== RPL12 – Large ribosomal subunit protein uL11, Homo sapiens (entries 1 to 278 of 1391) ==

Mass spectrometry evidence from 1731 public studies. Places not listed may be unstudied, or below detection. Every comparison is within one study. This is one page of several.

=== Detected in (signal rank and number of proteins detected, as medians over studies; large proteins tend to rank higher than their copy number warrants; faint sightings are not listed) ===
VL-17A cells — no. 23 of 6100 (1 study)
hESC-derived organoids — no. 32 of 7200 (1 study)
cultured breast cell line — no. 34 of 6900 (1 study)
HEL cells — no. 36 of 5500 (1 study)
infected red blood cells (Plasmodium falciparum with Homo sapiens) — no. 25 of 1900 (1 study)
HEK293A cells — no. 40 of 4400 (1 study)
KM12C cells — no. 50 of 6800 (1 study)
KM12SM cells — no. 53 of 6700 (1 study)
QBI-293 cells — no. 57 of 7000 (1 study)
Flp-In 293 cells — no. 63 of 7700 (1 study)
SNU-423 cells — no. 61 of 6600 (1 study)
brain organoids (Homo sapiens with Oropouche virus) — no. 55 of 5200 (1 study)
SW1463 cells — no. 71 of 8600 (1 study)
mammary xenograft tumor (Homo sapiens with Mus musculus) — no. 69 of 8100 (1 study)
OV81.2 cells — no. 66 of 7200 (1 study)
EA.hy926 cells — no. 74 of 7900 (2 studies, 38 to 110)
lymphoma cell lines — no. 81 of 9100 (1 study)
NCI-H23 cells — no. 67 of 5400 (2 studies, 58 to 76)
brain endothelial cells — no. 85 of 8500 (1 study)
CD8+ CAR-T cells — no. 75 of 6400 (1 study)
SNU-387 cells — no. 78 of 6300 (2 studies, 57 to 100)
HEK293 Flp-In cells — no. 92 of 8400 (1 study)
rectal cancer — no. 64 of 4000 (1 study)
BLM cells — no. 90 of 7700 (1 study)
kidney endothelial cells — no. 95 of 8500 (1 study)
HD-MB03 cells — no. 68 of 4300 (2 studies, 36 to 100)
PEO1 cells — no. 82 of 6300 (1 study)
lung endothelial cells — no. 96 of 8500 (1 study)
DU145 cells — no. 84 of 6200 (2 studies, 68 to 100)
Hep3B2.1-7 cells — no. 88 of 6600 (1 study)
blood outgrowth endothelial cells — no. 100 of 8300 (1 study)
SK-MEL-147 cells — no. 100 of 8000 (1 study)
liver endothelial cells — no. 100 of 8400 (1 study)
LS174T cells — no. 80 of 4700 (2 studies, 59 to 100)
T-REx-293 cells — no. 98 of 7100 (2 studies, 53 to 140)
aortic smooth muscle cells — no. 86 of 5300 (1 study)
OV231 cells — no. 100 of 7200 (1 study)
mobilized peripheral blood CD34+ cells — no. 110 of 8300 (1 study)
LP-1 cells — no. 110 of 8100 (1 study)
293T cells (Homo sapiens with Severe acute respiratory syndrome coronavirus 2) — no. 110 of 7600 (1 study)
OPM-2 cells — no. 110 of 8100 (1 study)
AML cells — no. 97 of 5800 (4 studies, 54 to 1100)
cardiac endothelial cells — no. 120 of 8400 (1 study)
jejunal enteroids — no. 100 of 6700 (1 study)
IMR-90 cells — no. 110 of 7500 (1 study)
SiHa cells (Homo sapiens with Human papillomavirus type 16) — no. 81 of 3900 (1 study)
MOLM-13 cells — no. 90 of 4800 (4 studies, 45 to 150)
lung microvascular endothelial cells — no. 88 of 4600 (1 study)
DAOY cells — no. 100 of 5900 (2 studies, 93 to 110)
blastocyst — no. 100 of 5800 (1 study)
trophectoderm-like cells — no. 120 of 8600 (1 study)
leukemic stem/progenitor cells — no. 120 of 7800 (1 study)
MV4-11 cells — no. 110 of 6300 (6 studies, 87 to 180)
BEAS-2B cells — no. 69 of 2500 (3 studies, 64 to 260)
LPS141 cells — no. 120 of 6600 (1 study)
PSN1 cells — no. 130 of 8900 (1 study)
stem cell-derived islets — no. 98 of 4700 (1 study)
OVCAR-3 cells — no. 120 of 7300 (3 studies, 110 to 160)
LNCaP AI cells — no. 120 of 6700 (1 study)
1321N1 cells — no. 150 of 11000 (1 study)
maternal-fetal contact region — no. 51 of 1200 (1 study)
OCI-AML5 cells — no. 110 of 5900 (1 study)
exocrine pancreas — no. 110 of 5800 (2 studies, 100 to 130)
143B cells — no. 100 of 4500 (1 study)
H441 cells — no. 130 of 7600 (3 studies, 75 to 200)
A2780 cells — no. 120 of 6100 (4 studies, 65 to 330)
iPSC-derived midbrain progenitor cells — no. 130 of 6700 (1 study)
HMC3 cells — no. 140 of 8100 (2 studies, 110 to 170)
hTERT RPE-1 cells — no. 130 of 7100 (3 studies, 95 to 510)
SK-MEL-2 cells — no. 130 of 6600 (1 study)
Huh7 xenograft tumor (Homo sapiens with Mus musculus) — no. 100 of 4400 (1 study)
LS180 cells — no. 160 of 11000 (1 study)
iPSC-derived endothelial cells — no. 130 of 6700 (1 study)
gastric cancer cell lines — no. 140 of 7500 (1 study)
LN-229 cells — no. 86 of 2900 (1 study)
HUVEC-CS cells — no. 120 of 5900 (1 study)
A375R cells — no. 120 of 5600 (1 study)
iPSC-derived astrocytes (Homo sapiens with JC polyomavirus) — no. 140 of 7600 (1 study)
AC16 cells — no. 130 of 6500 (2 studies, 120 to 140)
SCaBER cells — no. 120 of 5400 (1 study)
HK-2 cells — no. 110 of 4600 (2 studies, 100 to 120)
NT2 cells — no. 130 of 6100 (2 studies, 110 to 140)
A549-ACE2 cells (Homo sapiens with Severe acute respiratory syndrome-related coronavirus) — no. 120 of 5700 (1 study)
EGI-1 cells — no. 130 of 5800 (1 study)
HT-1080 cells — no. 120 of 5000 (5 studies, 63 to 270)
RD cells — no. 150 of 7700 (2 studies, 100 to 190)
CHLA-266 cells — no. 88 of 2700 (1 study)
22Rv1 cells — no. 120 of 5100 (9 studies, middle half 81 to 250)
MD55A3 cells — no. 150 of 7700 (1 study)
SK-N-BE(2)-C cells — no. 120 of 4700 (1 study)
TIG-3 cells — no. 140 of 6700 (1 study)
HEK293 cells — no. 130 of 5500 (52 studies, middle half 88 to 220)
cholangiocytes — no. 150 of 7500 (1 study)
ACH-3P cells — no. 89 of 2600 (1 study)
cultured adipocytes — no. 140 of 6000 (1 study)
iPSC-derived cardiomyocyte differentiation culture — no. 120 of 4400 (1 study)
HAP1 cells — no. 150 of 7000 (12 studies, middle half 110 to 400)
pluripotent stem cells — no. 130 of 5600 (1 study)
medulloblastoma tumor — no. 160 of 8300 (1 study)
OCI-AML2 cells — no. 130 of 5200 (2 studies, 120 to 140)
A431/CCKBR cells — no. 110 of 3500 (1 study)
embryo — no. 63 of 1200 (1 study)
iPSC-derived neural stem cells — no. 71 of 1500 (1 study)
MOLT-16 cells — no. 110 of 3400 (1 study)
SD-1 cells — no. 140 of 5700 (1 study)
amniotic fluid cells — no. 97 of 2700 (1 study)
colon cancer cells — no. 150 of 6100 (1 study)
HUVEC — no. 150 of 6000 (7 studies, 73 to 600)
melanoma — no. 160 of 7300 (3 studies, 110 to 690)
SUM159PT cells — no. 140 of 5600 (6 studies, 59 to 570)
microglia — no. 160 of 7200 (1 study)
AGS cells — no. 140 of 5300 (3 studies, 97 to 140)
H460 cells — no. 130 of 4800 (2 studies, 93 to 170)
HMEC-1 cells — no. 110 of 3300 (1 study)
A431 cells — no. 150 of 6200 (4 studies, 36 to 200)
KG-1a cells — no. 150 of 6000 (1 study)
aortic endothelial cells — no. 150 of 6100 (2 studies, 110 to 200)
ACHN cells — no. 110 of 3400 (1 study)
brain microvascular endothelial cells — no. 140 of 4900 (5 studies, 84 to 160)
OVCAR-8 cells — no. 150 of 6000 (3 studies, 110 to 500)
SW48 cells — no. 120 of 3400 (1 study)
HepG2 cells — no. 150 of 5800 (21 studies, middle half 110 to 220)
HPNE cells — no. 140 of 4900 (1 study)
induced pluripotent stem cells — no. 170 of 7000 (20 studies, middle half 100 to 190)
tumor pericytes — no. 150 of 5600 (1 study)
intrahepatic cholangiocarcinoma cell lines — no. 100 of 2700 (1 study)
hematopoietic stem cells — no. 120 of 3500 (1 study)
HT-29 cells — no. 170 of 7100 (6 studies, 85 to 1400)
iPSC-derived dopaminergic neurons — no. 190 of 8800 (1 study)
K562 cells — no. 160 of 5900 (24 studies, middle half 100 to 370)
stratum corneum — no. 120 of 3500 (1 study)
MelJuSo cells — no. 150 of 5000 (2 studies, 100 to 190)
SIG-M5 cells — no. 160 of 5800 (1 study)
iPSC-derived neural stem cells (Homo sapiens with Zika virus) — no. 81 of 1500 (1 study)
HPDE cells — no. 110 of 2500 (1 study)
Huh7 cells — no. 170 of 6500 (14 studies, middle half 120 to 300)
KG-1 cells — no. 160 of 6000 (1 study)
bone marrow — no. 130 of 3800 (2 studies, 120 to 140)
glioma stem cells — no. 180 of 7000 (3 studies, 56 to 200)
CCRF-CEM cells — no. 130 of 3600 (1 study)
RKO cells — no. 160 of 5200 (9 studies, middle half 120 to 260)
H1299 cells — no. 180 of 7300 (3 studies, 170 to 200)
ChiPS4 cells — no. 130 of 3900 (1 study)
A375 cells — no. 160 of 5600 (16 studies, middle half 140 to 220)
MIA PaCa-2 cells — no. 160 of 5100 (13 studies, middle half 99 to 270)
JSQ-3 cells — no. 120 of 3300 (1 study)
PLB-985 cells — no. 170 of 5900 (1 study)
293T cells — no. 160 of 5400 (2 studies, 110 to 210)
CHME3 cells — no. 140 of 3800 (1 study)
prostate cancer cells — no. 150 of 4500 (4 studies, 52 to 370)
MCF10A cells — no. 130 of 3400 (11 studies, middle half 110 to 160)
HCT116 cells — no. 160 of 5100 (34 studies, middle half 120 to 250)
H4 cells — no. 160 of 5100 (1 study)
RCC4 cells — no. 180 of 6300 (1 study)
HFE145 cells — no. 110 of 2400 (1 study)
Jurkat cells — no. 160 of 5000 (20 studies, middle half 100 to 310)
choroid plexus organoids — no. 180 of 6300 (1 study)
SK-N-BE(2) cells — no. 180 of 6600 (2 studies, 97 to 270)
SK-MEL-28 cells — no. 190 of 7000 (2 studies, 170 to 210)
neural stem cells — no. 210 of 8400 (2 studies, 180 to 240)
SW620 cells — no. 160 of 5000 (6 studies, 51 to 380)
alveolar type 2 epithelial cells — no. 120 of 2600 (1 study)
RPTEC/TERT1 cells — no. 130 of 3300 (2 studies, 120 to 140)
SW480 cells — no. 190 of 6500 (9 studies, middle half 160 to 200)
imBMEP-A cells — no. 140 of 3500 (1 study)
skin organoid epidermis — no. 200 of 7100 (1 study)
transplanted colon organoids — no. 160 of 4700 (1 study)
P12-ICHIKAWA cells — no. 140 of 3300 (1 study)
Ramos cells — no. 160 of 4500 (5 studies, 98 to 240)
dermal fibroblasts — no. 170 of 5300 (10 studies, middle half 150 to 230)
SKM-1 cells — no. 180 of 6000 (1 study)
iPSC-derived neural stem cells (Homo sapiens with Dengue virus) — no. 91 of 1500 (1 study)
HMy2.C1R cells — no. 210 of 7700 (1 study)
BE(2)-C cells — no. 170 of 5400 (2 studies, 150 to 200)
H9 embryonic stem cells — no. 160 of 4600 (1 study)
PL45 cells — no. 120 of 2500 (1 study)
NCH82 cells — no. 120 of 2600 (1 study)
PANC-1 cells — no. 150 of 3800 (10 studies, middle half 130 to 250)
SH-SY5Y cells — no. 200 of 7100 (16 studies, middle half 150 to 330)
HGEK-16 gingival keratinocytes (Homo sapiens with Aggregatibacter aphrophilus with Aggregatibacter actinomycetemcomitans) — no. 140 of 3300 (1 study)
Kasumi-1 cells — no. 160 of 4500 (3 studies, 130 to 620)
colon organoids — no. 140 of 3300 (3 studies, 140 to 300)
CuFi-5 cells — no. 150 of 3700 (1 study)
keratinocytes — no. 160 of 4100 (6 studies, 90 to 370)
HEL92.1.7 cells — no. 190 of 5800 (1 study)
meibomian gland carcinoma cells — no. 150 of 3800 (1 study)
MM.1S cells — no. 190 of 5600 (8 studies, middle half 120 to 320)
oral squamous cell carcinoma — no. 170 of 4600 (1 study)
Ishikawa cells — no. 180 of 5400 (2 studies, 170 to 200)
HEK293T cells — no. 170 of 4700 (50 studies, middle half 110 to 330)
LS1034 cells — no. 220 of 7900 (1 study)
head and neck squamous cell carcinoma tumor — no. 240 of 9200 (1 study)
SUP-T1 cells — no. 130 of 2700 (2 studies)
LGG275 astrocytoma cells — no. 180 of 5300 (1 study)
THP-1 cells (Homo sapiens with Mycobacterium marinum) — no. 140 of 3100 (1 study)
telencephalic organoids — no. 190 of 5900 (1 study)
EOL-1 cells — no. 190 of 5900 (1 study)
epithelial cells — no. 140 of 2900 (1 study)
colon goblet cells — no. 210 of 6800 (1 study)
bone marrow-derived mesenchymal stromal cells — no. 65 of 650 (1 study)
HPB-ALL cells — no. 140 of 3200 (1 study)
ECRF24 cells — no. 150 of 3300 (1 study)
colorectal adenoma — no. 190 of 5200 (2 studies, 150 to 220)
C1R cells — no. 120 of 2200 (1 study)
DKFZ-BT40 cells — no. 190 of 5600 (1 study)
umbilical vein endothelial cells — no. 170 of 4100 (6 studies, 130 to 410)
MAST109 cells — no. 240 of 8700 (1 study)
coronary artery endothelial cells — no. 160 of 3900 (4 studies, 89 to 1100)
skin fibroblasts — no. 170 of 4100 (9 studies, middle half 120 to 290)
iPSC-derived myoblasts — no. 200 of 5700 (1 study)
HFF-1 cells — no. 180 of 4700 (4 studies, 50 to 340)
lung adenocarcinoma cells — no. 200 of 5600 (3 studies, 83 to 210)
AsPC-1 cells — no. 160 of 4000 (3 studies, 160 to 390)
HPAF-II cells — no. 160 of 3800 (2 studies, 140 to 180)
HL-60 cells — no. 180 of 4600 (6 studies, 87 to 330)
skin tumor — no. 160 of 3500 (2 studies, 89 to 220)
PL-21 cells — no. 200 of 5700 (1 study)
neuroepithelial stem cells — no. 150 of 3200 (1 study)
SEM cells — no. 240 of 8100 (1 study)
Mono-Mac-6 cells — no. 200 of 6000 (1 study)
OCI-AML3 cells — no. 180 of 4300 (3 studies, 130 to 190)
SaOS-2 cells — no. 200 of 5400 (2 studies, 17 to 370)
N/TERT keratinocytes — no. 180 of 4700 (1 study)
NUGC-4 cells — no. 130 of 2300 (1 study)
KCNR cells — no. 250 of 8700 (1 study)
HGEK-16 gingival keratinocytes — no. 150 of 3100 (1 study)
IMR-32 cells — no. 150 of 3200 (1 study)
AML blasts — no. 200 of 5800 (2 studies, 91 to 320)
Mast97 cells — no. 250 of 8700 (1 study)
lentoid bodies — no. 250 of 8700 (1 study)
LNCaP cells — no. 190 of 5000 (8 studies, middle half 150 to 340)
LM3 cells — no. 200 of 5300 (1 study)
UT-7 cells — no. 210 of 5900 (1 study)
bronchial epithelial cells — no. 170 of 3700 (3 studies, 110 to 280)
HBEC3-KT cells — no. 190 of 4600 (1 study)
NCI-H1650 cells — no. 160 of 3300 (1 study)
MEG-01 cells — no. 240 of 7300 (2 studies, 99 to 370)
endothelial colony forming cells — no. 250 of 8300 (1 study)
NCI-H2030 cells — no. 210 of 5600 (2 studies, 130 to 290)
Calu-3 cells — no. 240 of 7400 (2 studies, 180 to 290)
WPMY-1 cells — no. 150 of 3100 (1 study)
embryonic stem cells — no. 230 of 7100 (6 studies, 64 to 770)
ML-2 cells — no. 210 of 5800 (1 study)
JeKo-1 cells — no. 210 of 5500 (1 study)
PC-3 cells — no. 210 of 5800 (10 studies, middle half 120 to 350)
A549 cells — no. 220 of 6200 (31 studies, middle half 180 to 480)
MKN45 cells — no. 140 of 2400 (1 study)
trophoblast stem cells — no. 200 of 5200 (2 studies, 96 to 310)
prostate cancer organoids — no. 240 of 7100 (1 study)
SUIT-2 cells — no. 130 of 2300 (2 studies, 130 to 140)
triple-negative breast cancer cells — no. 130 of 2300 (1 study)
OMM2.5 cells — no. 160 of 3400 (1 study)
OECM-1 cells — no. 230 of 6700 (1 study)
RPMI-8226 cells — no. 200 of 4900 (3 studies, 190 to 520)
BJ-5ta cells — no. 230 of 6400 (1 study)
DLD-1 cells — no. 180 of 3800 (9 studies, middle half 130 to 190)
Huh7 cells (Homo sapiens with Severe acute respiratory syndrome coronavirus 2) — no. 220 of 5900 (2 studies, 140 to 310)
iPSC-derived cardiac cells — no. 240 of 6800 (1 study)
H292 cells — no. 120 of 1700 (1 study)
A549-ACE2 cells (Homo sapiens with Severe acute respiratory syndrome coronavirus 2) — no. 220 of 5700 (3 studies, 130 to 550)
HGEK-16 gingival keratinocytes (Homo sapiens with Aggregatibacter aphrophilus) — no. 170 of 3300 (1 study)
medulloblastoma — no. 260 of 7700 (2 studies, 150 to 360)
iPSC-derived neurons — no. 240 of 6800 (6 studies, 71 to 370)
A549-ACE2 cells — no. 220 of 5700 (3 studies, 100 to 560)
iPSC-derived skeletal muscle cells — no. 100 of 1200 (1 study)
MM6 cells — no. 230 of 5900 (1 study)
NB4 cells — no. 210 of 4900 (2 studies, 150 to 270)
pancreatic cancer cells — no. 240 of 6300 (3 studies, 83 to 520)
HSB-2 cells — no. 170 of 3300 (1 study)
RS4;11 cells — no. 230 of 5800 (1 study)
MCF7 cells — no. 190 of 4100 (38 studies, middle half 140 to 330)
enteroids — no. 240 of 6300 (1 study)
pancreas — no. 180 of 3600 (6 studies, 140 to 2300)
T-ALL cells — no. 210 of 4800 (2 studies, 120 to 300)
liver metastasis — no. 250 of 7000 (1 study)
PEER cells — no. 180 of 3400 (1 study)
ME-1 cells — no. 230 of 5800 (1 study)
dental pulp stem cells — no. 200 of 4400 (1 study)